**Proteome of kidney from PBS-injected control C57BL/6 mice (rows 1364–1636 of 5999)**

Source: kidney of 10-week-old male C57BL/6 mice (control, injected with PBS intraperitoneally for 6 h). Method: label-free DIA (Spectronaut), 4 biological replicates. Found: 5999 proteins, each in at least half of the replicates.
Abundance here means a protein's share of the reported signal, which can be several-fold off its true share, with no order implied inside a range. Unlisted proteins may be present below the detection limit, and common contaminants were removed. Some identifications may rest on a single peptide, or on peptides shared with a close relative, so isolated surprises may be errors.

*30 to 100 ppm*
Aamdc Mth938 domain-containing protein
Aars1 Alanine--tRNA ligase, cytoplasmic
Aarsd1 Alanyl-tRNA editing protein Aarsd1
Abcb8 Mitochondrial potassium channel ATP-binding subunit
Abcc2 ATP-binding cassette sub-family C member 2
Abcc4 ATP-binding cassette sub-family C member 4
Abi1 Abl interactor 1
Acsf3 Malonate--CoA ligase ACSF3, mitochondrial
Acss2 Acetyl-coenzyme A synthetase, cytoplasmic
Adh5 Alcohol dehydrogenase class-3
Adipoq Adiponectin
Adk Adenosine kinase
Adsl Adenylosuccinate lyase
Agk Acylglycerol kinase, mitochondrial
Agpat1 1-acyl-sn-glycerol-3-phosphate acyltransferase alpha
Agt Angiotensinogen
Aldh16a1 Aldehyde dehydrogenase family 16 member A1
Aldh1a3 Retinaldehyde dehydrogenase 3
Aldh1a7 Aldehyde dehydrogenase, cytosolic 1
Aldh3a2 Aldehyde dehydrogenase family 3 member A2
Alyref THO complex subunit 4
Amn Protein amnionless
Ap2s1 AP-2 complex subunit sigma
Api5 Apoptosis inhibitor 5
Arfip1 Arfaptin-1
Arg2 Arginase-2, mitochondrial
Arl3 ADP-ribosylation factor-like protein 3
Asph Aspartyl/asparaginyl beta-hydroxylase
Atl1 Atlastin-1
Atp11a Phospholipid-transporting ATPase IH
Banf1 Barrier-to-autointegration factor
Bcl2l13 Bcl-2-like protein 13
Bola1 BolA-like protein 1
Braf Serine/threonine-protein kinase B-raf
C2cd2l Phospholipid transfer protein C2CD2L
Ca5b Carbonic anhydrase 5B, mitochondrial
Cab39 Calcium-binding protein 39
Cacybp Calcyclin-binding protein
Caprin1 Caprin-1
Cask Peripheral plasma membrane protein CASK
Cd47 Leukocyte surface antigen CD47
Cdc37 Hsp90 co-chaperone Cdc37
Cdh1 Cadherin-1
Cdipt CDP-diacylglycerol--inositol 3-phosphatidyltransferase
Cenpv Centromere protein V
Cmas N-acylneuraminate cytidylyltransferase
Col15a1 Collagen alpha-1(XV) chain
Col4a4 Collagen alpha-4(IV) chain
Cops2 COP9 signalosome complex subunit 2
Cops3 COP9 signalosome complex subunit 3
Coq4 Ubiquinone biosynthesis protein COQ4 homolog, mitochondrial
Coro1a Coronin-1A
Cpm Carboxypeptidase M
Cpne3 Copine-3
Cr1l Complement component receptor 1-like protein
Creg1 Protein CREG1
Crk Adapter molecule crk
Cyfip2 Cytoplasmic FMR1-interacting protein 2
Cyp2d11 Cytochrome P450 2D11
Cyp2e1 Cytochrome P450 2E1
D17h6s53e Uncharacterized protein C6orf47 homolog
Dap3 Small ribosomal subunit protein mS29
Ddi2 Protein DDI1 homolog 2
Ddx6 Probable ATP-dependent RNA helicase DDX6
Dhrs7 Dehydrogenase/reductase SDR family member 7
Dhtkd1 2-oxoadipate dehydrogenase complex component E1
Dnajc12 DnaJ homolog subfamily C member 12
Dpp3 Dipeptidyl peptidase 3
Dtymk Thymidylate kinase
Efhd2 EF-hand domain-containing protein D2
Eftud2 116 kDa U5 small nuclear ribonucleoprotein component
Eif3a Eukaryotic translation initiation factor 3 subunit A
Eif3d Eukaryotic translation initiation factor 3 subunit D
Eif3g Eukaryotic translation initiation factor 3 subunit G
Eif3i Eukaryotic translation initiation factor 3 subunit I
Eif3k Eukaryotic translation initiation factor 3 subunit K
Eif4e Eukaryotic translation initiation factor 4E
Eif4g1 Eukaryotic translation initiation factor 4 gamma 1
Eif6 Eukaryotic translation initiation factor 6
Emc2 ER membrane protein complex subunit 2
Emc6 ER membrane protein complex subunit 6
Emilin1 EMILIN-1
Endog Endonuclease G, mitochondrial
Eprs1 Bifunctional glutamate/proline--tRNA ligase
Faah Fatty-acid amide hydrolase 1
Fabp5 Fatty acid-binding protein 5
FAM120A Constitutive coactivator of PPAR-gamma-like protein 1
Fam210a Protein FAM210A
Fam98b Protein FAM98B
Fbp2 Fructose-1,6-bisphosphatase isozyme 2
Fhit Bis(5'-adenosyl)-triphosphatase
Fmo4 Dimethylaniline monooxygenase [N-oxide-forming] 4
Fuom Fucose mutarotase
G3bp2 Ras GTPase-activating protein-binding protein 2
Galnt11 Polypeptide N-acetylgalactosaminyltransferase 11
Gbe1 1,4-alpha-glucan-branching enzyme
Gcn1 Stalled ribosome sensor GCN1
Gfm1 Elongation factor G, mitochondrial
Ggact Gamma-glutamylaminecyclotransferase
Ggct Gamma-glutamylcyclotransferase
Ghitm Growth hormone-inducible transmembrane protein
Glod5 Glyoxalase domain-containing protein 5
Gnaq Guanine nucleotide-binding protein G(q) subunit alpha
Gspt1 Eukaryotic peptide chain release factor GTP-binding subunit ERF3A
Guk1 Guanylate kinase
Hacl1 2-hydroxyacyl-CoA lyase 1
Hars1 Histidine--tRNA ligase, cytoplasmic
Hars2 Histidine--tRNA ligase, mitochondrial
Hdgf Hepatoma-derived growth factor
Hmox2 Heme oxygenase 2
Hnrnpul1 Heterogeneous nuclear ribonucleoprotein U-like protein 1
Iba57 Iron-sulfur cluster assembly factor IBA57, mitochondrial
Ifi30 Gamma-interferon-inducible lysosomal thiol reductase
Inhca Inhibitor of carbonic anhydrase
Ipo7 Importin-7
Isca2 Iron-sulfur cluster assembly 2 homolog, mitochondrial
Iscu Iron-sulfur cluster assembly enzyme ISCU
Ist1 IST1 homolog
Itga3 Integrin alpha-3
Kynu Kynureninase
Lamp2 Lysosome-associated membrane glycoprotein 2
Lamtor1 Ragulator complex protein LAMTOR1
Lbr Delta(14)-sterol reductase LBR
Lgmn Legumain
Lpcat3 Lysophospholipid acyltransferase 5
Lsm14a Protein LSM14 homolog A
Lsm8 U6 snRNA-associated Sm-like protein LSm8
Luc7l2 Putative RNA-binding protein Luc7-like 2
Macrod1 ADP-ribose glycohydrolase MACROD1
Maob Amine oxidase [flavin-containing] B
Mapre1 Microtubule-associated protein RP/EB family member 1
Mars1 Methionine--tRNA ligase, cytoplasmic
Mat2a S-adenosylmethionine synthase isoform type-2
Mecp2 Methyl-CpG-binding protein 2
Mpi Mannose-6-phosphate isomerase
Mprip Myosin phosphatase Rho-interacting protein
Mrps10 Small ribosomal subunit protein uS10m
Mrps22 Small ribosomal subunit protein mS22
Mrps23 Small ribosomal subunit protein mS23
Mrps34 Small ribosomal subunit protein mS34
Mtdh Protein LYRIC
Myadm Myeloid-associated differentiation marker
Mycl Protein L-Myc
Nap1l4 Nucleosome assembly protein 1-like 4
Napa Alpha-soluble NSF attachment protein
Nckap1 Nck-associated protein 1
Ndrg2 Protein NDRG2
Ndufaf1 Complex I intermediate-associated protein 30, mitochondrial
Ndufaf3 NADH dehydrogenase [ubiquinone] 1 alpha subcomplex assembly factor 3
Ndufaf7 Protein arginine methyltransferase NDUFAF7, mitochondrial
Ndufb10 NADH dehydrogenase [ubiquinone] 1 beta subcomplex subunit 10
Ndufb6 NADH dehydrogenase [ubiquinone] 1 beta subcomplex subunit 6
Necap2 Adaptin ear-binding coat-associated protein 2
Nedd4 E3 ubiquitin-protein ligase NEDD4
Niban2 Protein Niban 2
Nln Neurolysin, mitochondrial
Nono Non-POU domain-containing octamer-binding protein
Nt5c 5'(3')-deoxyribonucleotidase, cytosolic type
Nt5c2 Cytosolic purine 5'-nucleotidase
Nt5e 5'-nucleotidase
Nudcd2 NudC domain-containing protein 2
Nudt5 ADP-sugar pyrophosphatase
Numa1 Nuclear mitotic apparatus protein 1
Ola1 Obg-like ATPase 1
Osbp Oxysterol-binding protein 1
Oxsr1 Serine/threonine-protein kinase OSR1
Pabpn1 Polyadenylate-binding protein 2
Pafah2 Platelet-activating factor acetylhydrolase 2, cytoplasmic
Pakap PALM2-AKAP2 fusion protein
Palld Palladin
Papss1 Bifunctional 3'-phosphoadenosine 5'-phosphosulfate synthase 1
Pcmt1 Protein-L-isoaspartate(D-aspartate) O-methyltransferase
Pcyox1 Prenylcysteine oxidase 1
Pcyt2 Ethanolamine-phosphate cytidylyltransferase
Pdk1 [Pyruvate dehydrogenase (acetyl-transferring)] kinase isozyme 1, mitochondrial
Pdk4 [Pyruvate dehydrogenase (acetyl-transferring)] kinase isozyme 4, mitochondrial
Pdlim7 PDZ and LIM domain protein 7
Pdxdc1 Pyridoxal-dependent decarboxylase domain-containing protein 1
Pfkp ATP-dependent 6-phosphofructokinase, platelet type
Phyh Phytanoyl-CoA dioxygenase, peroxisomal
Pklr Pyruvate kinase PKLR
Plbd2 Putative phospholipase B-like 2
Plekha7 Pleckstrin homology domain-containing family A member 7
Plpp3 Phospholipid phosphatase 3
Plxnb2 Plexin-B2
Ppat Amidophosphoribosyltransferase
Ppcs Phosphopantothenate--cysteine ligase
Ppid Peptidyl-prolyl cis-trans isomerase D
Ppm1a Protein phosphatase 1A
Ppp1r1a Protein phosphatase 1 regulatory subunit 1A
Ppp2r2a Serine/threonine-protein phosphatase 2A 55 kDa regulatory subunit B alpha isoform
Ppp5c Serine/threonine-protein phosphatase 5
Prkar1a cAMP-dependent protein kinase type I-alpha regulatory subunit
Prodh2 Hydroxyproline dehydrogenase
Prps2 Ribose-phosphate pyrophosphokinase 2
Psmd1 26S proteasome non-ATPase regulatory subunit 1
Qprt Nicotinate-nucleotide pyrophosphorylase [carboxylating]
Rab3ip Rab-3A-interacting protein
Rars2 Probable arginine--tRNA ligase, mitochondrial
Reep5 Receptor expression-enhancing protein 5
Rheb GTP-binding protein Rheb
Rhot1 Mitochondrial Rho GTPase 1
Rmdn1 Regulator of microtubule dynamics protein 1
Rpl29 Large ribosomal subunit protein eL29
Rps6ka1 Ribosomal protein S6 kinase alpha-1
Rps6ka2 Ribosomal protein S6 kinase alpha-2
RTRAF RNA transcription, translation and transport factor protein
Rufy3 Protein RUFY3
Ruvbl1 RuvB-like 1
Ruvbl2 RuvB-like 2
S100a4 Protein S100-A4
Scrn3 Secernin-3
Sec23a Protein transport protein Sec23A
Senp6 Sentrin-specific protease 6
Serhl Serine hydrolase-like protein
Serpinh1 Serpin H1
Sfxn3 Sideroflexin-3
Slc16a1 Monocarboxylate transporter 1
Slc16a7 Monocarboxylate transporter 2
Slc22a6 Solute carrier family 22 member 6
Slc25a21 Mitochondrial 2-oxodicarboxylate carrier
Slc34a1 Sodium-dependent phosphate transport protein 2A
Slc5a9 Sodium/glucose cotransporter 4
Slirp SRA stem-loop-interacting RNA-binding protein, mitochondrial
Smpdl3a Cyclic GMP-AMP phosphodiesterase SMPDL3A
Snx12 Sorting nexin-12
Snx4 Sorting nexin-4
Sod3 Extracellular superoxide dismutase [Cu-Zn]
Srrt Serrate RNA effector molecule homolog
Srsf10 Serine/arginine-rich splicing factor 10
Srsf5 Serine/arginine-rich splicing factor 5
Stard5 StAR-related lipid transfer protein 5
Stxbp2 Syntaxin-binding protein 2
Stxbp3 Syntaxin-binding protein 3
Suox Sulfite oxidase, mitochondrial
Surf4 Surfeit locus protein 4
Tbc1d13 TBC1 domain family member 13
Tcea1 Transcription elongation factor A protein 1
Tcn2 Transcobalamin-2
Thap4 Peroxynitrite isomerase THAP4
Timm8b Mitochondrial import inner membrane translocase subunit Tim8 B
Tjp1 Tight junction protein 1
Tmed2 Transmembrane emp24 domain-containing protein 2
Tmed9 Transmembrane emp24 domain-containing protein 9
Tmem126a Transmembrane protein 126A
Tmem30a Cell cycle control protein 50A
Tmem33 Transmembrane protein 33
Tmt1b Thiol S-methyltransferase TMT1B
Tmx2 Thioredoxin-related transmembrane protein 2
Tnpo1 Transportin-1
Tom1l2 TOM1-like protein 2
Tomm70 Mitochondrial import receptor subunit TOM70
Ttc36 Tetratricopeptide repeat protein 36
Twf1 Twinfilin-1
Txnl1 Thioredoxin-like protein 1
U2af1 Splicing factor U2AF 35 kDa subunit
U2af2 Splicing factor U2AF 65 kDa subunit
Uap1 UDP-N-acetylhexosamine pyrophosphorylase
Uba2 SUMO-activating enzyme subunit 2
Ube2i SUMO-conjugating enzyme UBC9
Uggt1 UDP-glucose:glycoprotein glucosyltransferase 1
Upf1 Regulator of nonsense transcripts 1
Upp1 Uridine phosphorylase 1
Uqcrh Cytochrome b-c1 complex subunit 6, mitochondrial
Usp5 Ubiquitin carboxyl-terminal hydrolase 5
Usp9x Ubiquitin carboxyl-terminal hydrolase 9X
Vps25 Vacuolar protein-sorting-associated protein 25
Wasf2 Actin-binding protein WASF2
Wbp2 WW domain-binding protein 2
Wdr11 WD repeat-containing protein 11
Xdh Xanthine dehydrogenase/oxidase
Yipf5 Protein YIPF5
Ywhah 14-3-3 protein eta